Title: TIF45 Eukaryotic translation initiation factor 4E, Candida albicans

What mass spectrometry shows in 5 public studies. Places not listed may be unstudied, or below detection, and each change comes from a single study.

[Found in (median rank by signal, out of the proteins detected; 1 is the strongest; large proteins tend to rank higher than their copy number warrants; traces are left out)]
• cultured cells | #240 of 3600 (3 studies, 190 to 530)
• bone marrow-derived macrophages (Mus musculus with Candida albicans) | #1800 of 9300 (1 study)

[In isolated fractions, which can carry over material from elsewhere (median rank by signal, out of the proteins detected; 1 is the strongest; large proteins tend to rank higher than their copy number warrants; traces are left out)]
• cultured cells, mitochondria | #570 of 2000 (1 study)